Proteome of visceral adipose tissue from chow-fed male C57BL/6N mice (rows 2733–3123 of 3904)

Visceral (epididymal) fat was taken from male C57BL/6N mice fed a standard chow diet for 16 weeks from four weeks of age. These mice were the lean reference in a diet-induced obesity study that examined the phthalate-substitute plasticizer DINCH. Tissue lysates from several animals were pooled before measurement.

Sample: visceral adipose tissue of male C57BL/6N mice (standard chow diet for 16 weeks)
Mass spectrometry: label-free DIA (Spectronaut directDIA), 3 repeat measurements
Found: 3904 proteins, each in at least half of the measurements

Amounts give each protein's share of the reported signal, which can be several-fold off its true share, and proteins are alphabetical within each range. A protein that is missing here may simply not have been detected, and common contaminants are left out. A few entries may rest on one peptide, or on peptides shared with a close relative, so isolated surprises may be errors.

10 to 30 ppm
Abcg2
Abhd12
Abhd15
Acsf3
Actr1b
Adsl
Aga
Agfg2
Aida
Akap8
Akr1c6
Akt1
Akt2
Aldh3b1
Alkbh3
Alkbh5
Alox15
Anapc1
Ank3
Ankrd11
Ankrd17
Ankrd44
Ano6
Api5
Apoc4
Arap1
Arf6
Arhgef12
Arhgef17
Arhgef40
Arhgef6
Arl8b
Ash2l
Aspscr1
Atg16l1
Atp5mk
Atp6v1c1
Atp6v1h
Bloc1s1
Borcs7
Brcc3
Brd3
Bspry
C5
C8b
Calcoco1
Cap2
Casp1
Casp6
Cbr4
Ccdc47
Ccm2
Cd109
Cd55
Cdk2ap1
Cdkn1b
Ceacam1
Cfdp1
Cgnl1
Ciao1
Cisd2
Cluh
Cmc1
Cnrip1
Copg2
Cpn1
Cpxm1
Cr1l
Crlf3
Cryzl2
Csrp2
Ctdsp1
Ctse
Ctsf
Ctsl
Cul2
Cul5
Cyp4v2
Ddc
Ddx39a
Ddx6
Dhps
Dhx29
Dhx32
Dnah2
Dnajb2
Dnajc7
Dnm1
Dok2
Dph5
Dpm1
Dpp7
Dtx3l
Dvl3
Dysf
Ebp
Edc4
Efr3a
Eif2s3y
Eif4e3
Eipr1
Emilin2
Eml1
Endod1
Engase
Enpp4
Epb42
Epn1
Ero1a
Exoc4
Exosc7
Exosc8
Exosc9
Fadd
Faf2
Fam107b
Fam114a2
Farsa
Fbln2
Fbxo4
Fcgrt
Fermt3
Fitm2
Frmd8
Fuom
Galc
Gclc
Gfm2
Ggct
Ggps1
Ghitm
Git2
Glg1
Gls
Gmfg
Gna13
Gng2
Golga4
Gpatch11
Grk2
Gtf2i
Gulp1
Habp2
Hexim1
Hgfac
Hint3
Hmgb2
Hspa13
Htra1
Hykk
Icam1
Idi1
Ifi211
Igfbp6
Igkv12-41
Iigp1
Ilf2
IntS13
Ipo7
Irf2bpl
Irgm1
Isoc2a
Itga3
Itga5
Itm2b
Kars1
Kbtbd11
Klhl22
Klkb1
Ktn1
Lancl1
Larp4b
Ldb3
Lhpp
Lmf1
Lrrc40
Lrrfip1
Lsg1
Lsm14a
Lsm3
Luzp1
Lysmd1
Lyz2
Map7
Mapkapk2
Me2
Mest
Mindy2
Mmaa
Mocs1
Mocs2
Mogs
Mpp2
Mprip
Mrpl37
Mrpl50
Mrps15
Mrps21
Mrps34
Msln
Mtatp8
Mthfr
Mthfs
Mtres1
Mtrex
Myh8
Myo1b
Naa10
Nadk
Nadk2
Nbn
Ncln
Ndufs7
Nek9
Nelfe
Ngly1
Nme3
Nrdc
Nsun2
Nt5c2
Nudcd1
Nudcd2
Nudt12
Nudt2
Nup155
Nup35
Nup93
Osbp
P01630 – Ig kappa chain V-II region 7S34.1
P18525 – Ig heavy chain V region 5-84
P4ha2
Parp3
Pbdc1
Pcm1
Pdcd6
Pdcl
Pdia5
Pdlim2
Pecr
Pex14
Pfdn6
Phax
Phf5a
Phkb
Phykpl
Pi4ka
Pip4k2c
Pla2g15
Plcb1
Plekhf2
Pltp
Pnn
Pofut2
Pon2
Ppat
Ppcdc
Ppcs
Ppp2r1b
Ppp4r1
Ppp6c
Prep
Prkag1
Prkci
Prpf4
Psmd12
Ptgr3
Ptk2b
Ptma
Ptpn1
Ptprc
Ptprd
Ptprm
Pyhin1
Q6PIU9 – Uncharacterized protein FLJ45252 homolog
Rab12
Rab3gap1
Rabl6
Rae1
Ranbp3
Rbm47
Rbm5
Rbp2
Rcor1
Rcsd1
Reps1
Rflnb
Rhob
Rnf14
Rnf7
Rpl21
Rpl24
Rpl28
Rpl35
Rpl36a
Rplp2
Rps15
Rps17
Rtn2
Rufy1
S100a1
Sar1a
Scaf8
Scpep1
Scrn2
Sdf2
Selenof
Setd7
Sf3b1
Sh3bp5l
Siglec1
Sipa1
Sirpa
Slc44a2
Slc52a3
Slirp
Sltm
Smarca2
Snrnp200
Snx7
Sowahc
Spag7
Spag9
Spint4
Sptb
Srpx2
Ssb
Stam2
Stk26
Strn4
Stxbp3
Sumf1
Syde1
Tab3
Taok3
Tatdn1
Tbc1d5
Tbc1d9b
Tbcd
Tbcel
Tead1
Tenm4
Tgoln1
Thtpa
Thumpd1
Timm10b
Tm9sf2
Tm9sf3
Tmed3
Tpmt
Trappc1
Trappc5
Trim3
Triobp
Trip12
Tsfm
Tsg101
Tubb2b
Txnip
Uba2
Ubac1
Ube2v2
Ubqln4
Ufl1
Uroc1
Usp4
Vkorc1l1
Vps18
Vps35l
Vps41
Vwa1
Vwa5b1
Vwa8
Vwf
Was
Wdfy1
Wdr12
Wdr24
Wdr41
Wdr81
Wdsub1
Wwc2
Xpnpep2
Xrcc1
Xrcc5
Ythdf1
Zc3hav1
Zfand2b
Znf326
Znf330
Zng1
Zranb2